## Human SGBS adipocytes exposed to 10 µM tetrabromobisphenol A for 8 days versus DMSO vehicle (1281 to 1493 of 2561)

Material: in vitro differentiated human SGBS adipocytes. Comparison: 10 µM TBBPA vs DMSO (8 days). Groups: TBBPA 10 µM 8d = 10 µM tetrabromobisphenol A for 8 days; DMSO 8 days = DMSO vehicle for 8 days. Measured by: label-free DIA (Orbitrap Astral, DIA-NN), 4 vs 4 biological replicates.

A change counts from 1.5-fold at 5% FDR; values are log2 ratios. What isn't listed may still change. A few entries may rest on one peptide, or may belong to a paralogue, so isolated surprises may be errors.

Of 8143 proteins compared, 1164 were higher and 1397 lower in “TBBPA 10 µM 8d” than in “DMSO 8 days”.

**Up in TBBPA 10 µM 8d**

| Symbol | Accession | Description | Log2 fold change | Same direction in |
| --- | --- | --- | --- | --- |
| RSL24D1 | Q9UHA3 | Probable ribosome biogenesis protein RLP24 | +0.9 | 4/4 |
| KRR1 | Q13601 | KRR1 small subunit processome component homolog | +0.9 | 4/4 |
| ECM1 | Q16610 | Extracellular matrix protein 1 | +0.9 | 4/4 |
| TRIM16 | O95361 | Tripartite motif-containing protein 16 | +0.9 | 4/4 |
| COTL1 | Q14019 | Coactosin-like protein | +0.9 | 4/4 |
| SLC46A1 | Q96NT5 | Proton-coupled folate transporter | +0.9 | 4/4 |
| FLNC | Q14315 | Filamin-C | +0.9 | 4/4 |
| MBD4 | O95243 | Methyl-CpG-binding domain protein 4 | +0.9 | 4/4 |
| IMPA2 | O14732 | Inositol monophosphatase 2 | +0.9 | 4/4 |
| EIF1AX | P47813 | Eukaryotic translation initiation factor 1A, X-chromosomal | +0.9 | 4/4 |
| MFSD8 | Q8NHS3 | Major facilitator superfamily domain-containing protein 8 | +0.9 | 4/4 |
| ZNF622 | Q969S3 | Cytoplasmic 60S subunit biogenesis factor ZNF622 | +0.9 | 4/4 |
| DDOST | P39656 | Dolichyl-diphosphooligosaccharide--protein glycosyltransferase 48 kDa subunit | +0.9 | 4/4 |
| PVR | P15151 | Poliovirus receptor | +0.9 | 4/4 |
| ATG3 | Q9NT62 | Ubiquitin-like-conjugating enzyme ATG3 | +0.9 | 4/4 |
| PRMT3 | O60678 | Protein arginine N-methyltransferase 3 | +0.9 | 4/4 |
| BTN2A1 | Q7KYR7 | Butyrophilin subfamily 2 member A1 | +0.9 | 4/4 |
| ERRFI1 | Q9UJM3 | ERBB receptor feedback inhibitor 1 | +0.9 | 4/4 |
| UBE2Z | Q9H832 | Ubiquitin-conjugating enzyme E2 Z | +0.9 | 4/4 |
| BPGM | P07738 | Bisphosphoglycerate mutase | +0.9 | 4/4 |
| APOE | P02649 | Apolipoprotein E | +0.9 | 4/4 |
| PRRX1 | P54821 | Paired mesoderm homeobox protein 1 | +0.9 | 4/4 |
| AKAP1 | Q92667 | A-kinase anchor protein 1, mitochondrial | +0.9 | 4/4 |
| NHS | Q6T4R5 | Actin remodeling regulator NHS | +0.9 | 4/4 |
| SGK3 | Q96BR1 | Serine/threonine-protein kinase Sgk3 | +0.9 | 4/4 |
| TUSC2 | O75896 | Tumor suppressor candidate 2 | +0.9 | 4/4 |
| CBX4 | O00257 | E3 SUMO-protein ligase CBX4 | +0.9 | 4/4 |
| CD63 | P08962 | CD63 antigen | +0.9 | 4/4 |
| RRAGC | Q9HB90 | Ras-related GTP-binding protein C | +0.9 | 4/4 |
| HYOU1 | Q9Y4L1 | Hypoxia up-regulated protein 1 | +0.9 | 4/4 |
| TSPAN3 | O60637 | Tetraspanin-3 | +0.9 | 4/4 |
| COG3 | Q96JB2 | Conserved oligomeric Golgi complex subunit 3 | +0.9 | 4/4 |
| PARL | Q9H300 | Presenilin-associated rhomboid-like protein, mitochondrial | +0.9 | 4/4 |
| ERLEC1 | Q96DZ1 | Endoplasmic reticulum lectin 1 | +0.9 | 4/4 |
| ATP2B1 | P20020 | Plasma membrane calcium-transporting ATPase 1 | +0.9 | 4/4 |
| ZBTB8OS | Q8IWT0 | Protein archease | +0.9 | 4/4 |
| RALA | P11233 | Ras-related protein Ral-A | +0.9 | 4/4 |
| NEDD4 | P46934 | E3 ubiquitin-protein ligase NEDD4 | +0.9 | 4/4 |
| ENDOD1 | O94919 | Endonuclease domain-containing 1 protein | +0.9 | 4/4 |
| ASAH1 | Q13510 | Acid ceramidase | +0.9 | 4/4 |
| HDGFL3 | Q9Y3E1 | Hepatoma-derived growth factor-related protein 3 | +0.9 | 4/4 |
| CEP41 | Q9BYV8 | Centrosomal protein of 41 kDa | +0.9 | 4/4 |
| IFT27 | Q9BW83 | Intraflagellar transport protein 27 homolog | +0.9 | 4/4 |
| NMI | Q13287 | N-myc-interactor | +0.9 | 4/4 |
| STXBP6 | Q8NFX7 | Syntaxin-binding protein 6 | +0.9 | 4/4 |
| TMEM97 | Q5BJF2 | Sigma intracellular receptor 2 | +0.9 | 4/4 |
| CCNL1 | Q9UK58 | Cyclin-L1 | +0.9 | 4/4 |
| BCAP29 | Q9UHQ4 | B-cell receptor-associated protein 29 | +0.9 | 4/4 |
| BTN3A1 | O00481 | Butyrophilin subfamily 3 member A1 | +0.9 | 4/4 |
| CYP20A1 | Q6UW02 | Cytochrome P450 20A1 | +0.9 | 4/4 |
| PTGFRN | Q9P2B2 | Prostaglandin F2 receptor negative regulator | +0.9 | 4/4 |
| PLAUR | Q03405 | Urokinase plasminogen activator surface receptor | +0.9 | 4/4 |
| PGM3 | O95394 | Phosphoacetylglucosamine mutase | +0.9 | 4/4 |
| PDCD2L | Q9BRP1 | Programmed cell death protein 2-like | +0.9 | 4/4 |
| ERG28 | Q9UKR5 | Ergosterol biosynthetic protein 28 homolog | +0.9 | 4/4 |
| TMEM119 | Q4V9L6 | Transmembrane protein 119 | +0.9 | 4/4 |
| ANXA4 | P09525 | Annexin A4 | +0.9 | 4/4 |
| SIPA1L1 | O43166 | Signal-induced proliferation-associated 1-like protein 1 | +0.9 | 4/4 |
| CYB5B | O43169 | Cytochrome b5 type B | +0.8 | 4/4 |
| VPS28 | Q9UK41 | Vacuolar protein sorting-associated protein 28 homolog | +0.8 | 4/4 |
| ZFPL1 | O95159 | Zinc finger protein-like 1 | +0.8 | 4/4 |
| LMNB1 | P20700 | Lamin-B1 | +0.8 | 4/4 |
| RIOX1 | Q9H6W3 | Ribosomal oxygenase 1 | +0.8 | 4/4 |
| TMA16 | Q96EY4 | Translation machinery-associated protein 16 | +0.8 | 4/4 |
| PSMB10 | P40306 | Proteasome subunit beta type-10 | +0.8 | 4/4 |
| PDCD5 | O14737 | Programmed cell death protein 5 | +0.8 | 4/4 |
| CST3 | P01034 | Cystatin-C | +0.8 | 4/4 |
| MARCKS | P29966 | Myristoylated alanine-rich C-kinase substrate | +0.8 | 4/4 |
| GORASP2 | Q9H8Y8 | Golgi reassembly-stacking protein 2 | +0.8 | 4/4 |
| S100A11 | P31949 | Protein S100-A11 | +0.8 | 4/4 |
| ARFGAP3 | Q9NP61 | ADP-ribosylation factor GTPase-activating protein 3 | +0.8 | 4/4 |
| LURAP1L | Q8IV03 | Leucine rich adaptor protein 1-like | +0.8 | 4/4 |
| RRAGA | Q7L523 | Ras-related GTP-binding protein A | +0.8 | 4/4 |
| KRT8 | P05787 | Keratin, type II cytoskeletal 8 | +0.8 | 4/4 |
| APPBP2 | Q92624 | Amyloid protein-binding protein 2 | +0.8 | 4/4 |
| CDIPT | O14735 | CDP-diacylglycerol--inositol 3-phosphatidyltransferase | +0.8 | 4/4 |
| SSR3 | Q9UNL2 | Translocon-associated protein subunit gamma | +0.8 | 4/4 |
| ILVBL | A1L0T0 | 2-hydroxyacyl-CoA lyase 2 | +0.8 | 4/4 |
| NCALD | P61601 | Neurocalcin-delta | +0.8 | 4/4 |
| SLC17A5 | Q9NRA2 | Sialin | +0.8 | 4/4 |
| PGRMC2 | O15173 | Membrane-associated progesterone receptor component 2 | +0.8 | 4/4 |
| ISCA2 | Q86U28 | Iron-sulfur cluster assembly 2 homolog, mitochondrial | +0.8 | 4/4 |
| NAALADL2 | Q58DX5 | Inactive N-acetylated-alpha-linked acidic dipeptidase-like protein 2 | +0.8 | 4/4 |
| TMEM230 | Q96A57 | Transmembrane protein 230 | +0.8 | 4/4 |
| CANT1 | Q8WVQ1 | Soluble calcium-activated nucleotidase 1 | +0.8 | 4/4 |
| CAMKK1 | Q8N5S9 | Calcium/calmodulin-dependent protein kinase kinase 1 | +0.8 | 4/4 |
| YIPF6 | Q96EC8 | Protein YIPF6 | +0.8 | 4/4 |
| B2M | P61769 | Beta-2-microglobulin | +0.8 | 4/4 |
| CDK17 | Q00537 | Cyclin-dependent kinase 17 | +0.8 | 4/4 |
| SLC37A4 | O43826 | Glucose-6-phosphate exchanger SLC37A4 | +0.8 | 4/4 |
| ARL6IP6 | Q8N6S5 | ADP-ribosylation factor-like protein 6-interacting protein 6 | +0.8 | 4/4 |
| EEF1D | P29692 | Elongation factor 1-delta | +0.8 | 4/4 |
| RNF139 | Q8WU17 | E3 ubiquitin-protein ligase RNF139 | +0.8 | 4/4 |
| MADD | Q8WXG6 | MAP kinase-activating death domain protein | +0.8 | 4/4 |
| FNDC3A | Q9Y2H6 | Fibronectin type-III domain-containing protein 3A | +0.8 | 4/4 |
| ATP5PF | P18859 | ATP synthase peripheral stalk subunit F6, mitochondrial | +0.8 | 4/4 |
| MELTF | P08582 | Melanotransferrin | +0.8 | 4/4 |
| VCAN | P13611 | Versican core protein | +0.8 | 4/4 |
| RAPGEF2 | Q9Y4G8 | Rap guanine nucleotide exchange factor 2 | +0.8 | 4/4 |
| MGST2 | Q99735 | Microsomal glutathione S-transferase 2 | +0.8 | 4/4 |
| PNP | P00491 | Purine nucleoside phosphorylase | +0.8 | 4/4 |
| S1PR2 | O95136 | Sphingosine 1-phosphate receptor 2 | +0.8 | 4/4 |
| SFT2D3 | Q587I9 | Vesicle transport protein SFT2C | +0.8 | 4/4 |
| PIP4P1 | Q86T03 | Type 1 phosphatidylinositol 4,5-bisphosphate 4-phosphatase | +0.8 | 4/4 |
| GPR107 | Q5VW38 | Protein GPR107 | +0.8 | 4/4 |
| PECAM1 | P16284 | Platelet endothelial cell adhesion molecule | +0.8 | 4/4 |

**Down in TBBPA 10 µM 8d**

| Gene name | Accession | Description | Log2 fold change | Same direction in |
| --- | --- | --- | --- | --- |
| FAAP100 | Q0VG06 | Fanconi anemia core complex-associated protein 100 | -1.0 | 4/4 |
| VASN | Q6EMK4 | Vasorin | -1.0 | 4/4 |
| QPCTL | Q9NXS2 | Glutaminyl-peptide cyclotransferase-like protein | -1.0 | 4/4 |
| MRPL35 | Q9NZE8 | Large ribosomal subunit protein bL35m | -1.0 | 4/4 |
| GANAB | Q14697 | Neutral alpha-glucosidase AB | -1.0 | 4/4 |
| TELO2 | Q9Y4R8 | Telomere length regulation protein TEL2 homolog | -1.0 | 4/4 |
| SULT1A2 | P50226 | Sulfotransferase 1A2 | -1.0 | 4/4 |
| PYGM | P11217 | Glycogen phosphorylase, muscle form | -1.0 | 4/4 |
| ZHX2 | Q9Y6X8 | Zinc fingers and homeoboxes protein 2 | -1.0 | 4/4 |
| PID1 | Q7Z2X4 | PTB-containing, cubilin and LRP1-interacting protein | -1.0 | 4/4 |
| CTF1 | Q16619 | Cardiotrophin-1 | -1.0 | 4/4 |
| RAB11A | P62491 | Ras-related protein Rab-11A | -1.0 | 4/4 |
| GTPBP6 | O43824 | Putative GTP-binding protein 6 | -1.0 | 4/4 |
| RB1 | P06400 | Retinoblastoma-associated protein | -1.0 | 4/4 |
| RABIF | P47224 | Guanine nucleotide exchange factor MSS4 | -1.0 | 4/4 |
| FAM171A1 | Q5VUB5 | Protein FAM171A1 | -1.0 | 4/4 |
| TCF25 | Q9BQ70 | Ribosome quality control complex subunit TCF25 | -1.0 | 4/4 |
| MTARC1 | Q5VT66 | Mitochondrial amidoxime-reducing component 1 | -1.0 | 4/4 |
| DNTTIP1 | Q9H147 | Deoxynucleotidyltransferase terminal-interacting protein 1 | -1.0 | 3/3 |
| CPTP | Q5TA50 | Ceramide-1-phosphate transfer protein | -1.0 | 4/4 |
| CIAPIN1 | Q6FI81 | Anamorsin | -1.0 | 4/4 |
| CCDC88A | Q3V6T2 | Girdin | -1.0 | 4/4 |
| CASP2 | P42575 | Caspase-2 | -1.0 | 2/2 |
| SPECC1 | Q5M775 | Cytospin-B | -1.0 | 4/4 |
| HMGCR | P04035 | 3-hydroxy-3-methylglutaryl-coenzyme A reductase | -1.0 | 4/4 |
| NEMP2 | A6NFY4 | Nuclear envelope integral membrane protein 2 | -1.0 | 2/2 |
| TLE3 | Q04726 | Transducin-like enhancer protein 3 | -1.0 | 4/4 |
| LAMA4 | Q16363 | Laminin subunit alpha-4 | -1.0 | 4/4 |
| PPP6R2 | O75170 | Serine/threonine-protein phosphatase 6 regulatory subunit 2 | -1.0 | 4/4 |
| TRABD | Q9H4I3 | TraB domain-containing protein | -1.0 | 4/4 |
| ELN | P15502 | Elastin | -1.0 | 3/3 |
| MAN1A1 | P33908 | Mannosyl-oligosaccharide 1,2-alpha-mannosidase IA | -1.0 | 4/4 |
| ARL6 | Q9H0F7 | ADP-ribosylation factor-like protein 6 | -1.0 | 4/4 |
| MTMR3 | Q13615 | Phosphatidylinositol-3,5-bisphosphate 3-phosphatase MTMR3 | -1.0 | 4/4 |
| MRPS11 | P82912 | Small ribosomal subunit protein uS11m | -1.0 | 4/4 |
| MRPS18C | Q9Y3D5 | Small ribosomal subunit protein bS18m | -1.0 | 4/4 |
| ALKBH7 | Q9BT30 | Alpha-ketoglutarate-dependent dioxygenase alkB homolog 7, mitochondrial | -1.0 | 4/4 |
| MAP7D1 | Q3KQU3 | MAP7 domain-containing protein 1 | -1.0 | 4/4 |
| GLIPR1 | P48060 | Glioma pathogenesis-related protein 1 | -1.0 | 4/4 |
| ACACB | O00763 | Acetyl-CoA carboxylase 2 | -1.0 | 4/4 |
| PHYHD1 | Q5SRE7 | Phytanoyl-CoA dioxygenase domain-containing protein 1 | -1.0 | 4/4 |
| MFSD3 | Q96ES6 | Major facilitator superfamily domain-containing protein 3 | -1.0 | 4/4 |
| FAM107B | Q9H098 | Protein FAM107B | -1.0 | 4/4 |
| ILRUN | Q9H6K1 | Protein ILRUN | -1.0 | 4/4 |
| AGTPBP1 | Q9UPW5 | Cytosolic carboxypeptidase 1 | -1.0 | 4/4 |
| AUP1 | Q9Y679 | Lipid droplet-regulating VLDL assembly factor AUP1 | -1.0 | 4/4 |
| FXYD1 | O00168 | Phospholemman | -1.0 | 4/4 |
| HDAC5 | Q9UQL6 | Histone deacetylase 5 | -1.0 | 3/3 |
| TIMP4 | Q99727 | Metalloproteinase inhibitor 4 | -1.0 | 4/4 |
| PBX1 | P40424 | Pre-B-cell leukemia transcription factor 1 | -1.0 | 3/3 |
| TMEM101 | Q96IK0 | Transmembrane protein 101 | -1.0 | 4/4 |
| PC | P11498 | Pyruvate carboxylase, mitochondrial | -1.0 | 4/4 |
| ATPSCKMT | Q6P4H8 | ATP synthase subunit C lysine N-methyltransferase | -1.0 | 4/4 |
| CADM3 | Q8N126 | Cell adhesion molecule 3 | -1.0 | 4/4 |
| CYB561A3 | Q8NBI2 | Lysosomal membrane ascorbate-dependent ferrireductase CYB561A3 | -1.0 | 4/4 |
| BRAT1 | Q6PJG6 | Integrator complex assembly factor BRAT1 | -1.0 | 4/4 |
| TBRG4 | Q969Z0 | FAST kinase domain-containing protein 4 | -1.0 | 4/4 |
| ALAS1 | P13196 | 5-aminolevulinate synthase, non-specific, mitochondrial | -1.0 | 4/4 |
| NMNAT1 | Q9HAN9 | Nicotinamide/nicotinic acid mononucleotide adenylyltransferase 1 | -1.0 | 4/4 |
| ALKBH1 | Q13686 | Nucleic acid dioxygenase ALKBH1 | -1.0 | 4/4 |
| DPYSL4 | O14531 | Dihydropyrimidinase-related protein 4 | -1.0 | 4/4 |
| AMZ2 | Q86W34 | Archaemetzincin-2 | -1.0 | 4/4 |
| MAP4K2 | Q12851 | Mitogen-activated protein kinase kinase kinase kinase 2 | -1.0 | 4/4 |
| JMJD8 | Q96S16 | JmjC domain-containing protein 8 | -1.0 | 2/2 |
| HNMT | P50135 | Histamine N-methyltransferase | -1.0 | 4/4 |
| ADCY9 | O60503 | Adenylate cyclase type 9 | -1.0 | 3/3 |
| ZFP36L2 | P47974 | mRNA decay activator protein ZFP36L2 | -1.0 | 4/4 |
| POLD1 | P28340 | DNA polymerase delta catalytic subunit | -1.0 | 4/4 |
| SLC25A36 | Q96CQ1 | Solute carrier family 25 member 36 | -1.0 | 4/4 |
| HDAC7 | Q8WUI4 | Histone deacetylase 7 | -1.0 | 4/4 |
| SARAF | Q96BY9 | Store-operated calcium entry-associated regulatory factor | -1.0 | 4/4 |
| COQ8A | Q8NI60 | Atypical kinase COQ8A, mitochondrial | -1.0 | 4/4 |
| SLC2A4 | P14672 | Solute carrier family 2, facilitated glucose transporter member 4 | -1.0 | 4/4 |
| GMIP | Q9P107 | GEM-interacting protein | -1.0 | 4/4 |
| MIGA2 | Q7L4E1 | Mitoguardin 2 | -1.0 | 4/4 |
| NDUFA3 | O95167 | NADH dehydrogenase [ubiquinone] 1 alpha subcomplex subunit 3 | -1.0 | 4/4 |
| ROBO1 | Q9Y6N7 | Roundabout homolog 1 | -1.0 | 4/4 |
| PFKFB3 | Q16875 | 6-phosphofructo-2-kinase/fructose-2,6-bisphosphatase 3 | -1.0 | 4/4 |
| CHAC2 | Q8WUX2 | Glutathione-specific gamma-glutamylcyclotransferase 2 | -1.0 | 4/4 |
| ENG | P17813 | Endoglin | -1.0 | 4/4 |
| TCTN3 | Q6NUS6 | Tectonic-3 | -1.0 | 3/3 |
| EXTL3 | O43909 | Exostosin-like 3 | -1.0 | 4/4 |
| ESPNL | Q6ZVH7 | Espin-like protein | -1.0 | 4/4 |
| MRS2 | Q9HD23 | Magnesium transporter MRS2 homolog, mitochondrial | -1.0 | 4/4 |
| B4GAT1 | O43505 | Beta-1,4-glucuronyltransferase 1 | -1.0 | 4/4 |
| TMEM126B | Q8IUX1 | Complex I assembly factor TMEM126B, mitochondrial | -1.0 | 4/4 |
| RPUSD3 | Q6P087 | Mitochondrial mRNA pseudouridine synthase RPUSD3 | -1.0 | 4/4 |
| STEAP2 | Q8NFT2 | Metalloreductase STEAP2 | -1.0 | 4/4 |
| ALG6 | Q9Y672 | Dolichyl pyrophosphate Man9GlcNAc2 alpha-1,3-glucosyltransferase | -1.0 | 4/4 |
| LRPPRC | P42704 | Leucine-rich PPR motif-containing protein, mitochondrial | -1.0 | 4/4 |
| DENND5B | Q6ZUT9 | DENN domain-containing protein 5B | -1.0 | 4/4 |
| ZEB2 | O60315 | Zinc finger E-box-binding homeobox 2 | -1.0 | 4/4 |
| ATG2B | Q96BY7 | Autophagy-related protein 2 homolog B | -1.0 | 4/4 |
| OXA1L | Q15070 | Mitochondrial inner membrane protein OXA1L | -1.0 | 4/4 |
| MED25 | Q71SY5 | Mediator of RNA polymerase II transcription subunit 25 | -1.0 | 4/4 |
| MRPL58 | Q14197 | Large ribosomal subunit protein mL62 | -1.0 | 4/4 |
| ANKRD54 | Q6NXT1 | Ankyrin repeat domain-containing protein 54 | -1.0 | 4/4 |
| BRF1 | Q92994 | Transcription factor IIIB 90 kDa subunit | -1.0 | 2/2 |
| STAT5B | P51692 | Signal transducer and activator of transcription 5B | -1.0 | 4/4 |
| HOOK2 | Q96ED9 | Protein Hook homolog 2 | -1.0 | 4/4 |
| UBTD1 | Q9HAC8 | Ubiquitin domain-containing protein 1 | -1.0 | 4/4 |
| ADAT1 | Q9BUB4 | tRNA-specific adenosine deaminase 1 | -1.0 | 4/4 |
| ATP23 | Q9Y6H3 | Mitochondrial inner membrane protease ATP23 homolog | -1.0 | 4/4 |
| HSP90AA2P | Q14568 | Heat shock protein HSP 90-alpha A2 | -1.0 | 2/2 |
| PLA2G6 | O60733 | 85/88 kDa calcium-independent phospholipase A2 | -1.0 | 4/4 |
| PDE3B | Q13370 | cGMP-inhibited 3',5'-cyclic phosphodiesterase 3B | -1.0 | 4/4 |
| UBR3 | Q6ZT12 | E3 ubiquitin-protein ligase UBR3 | -1.0 | 4/4 |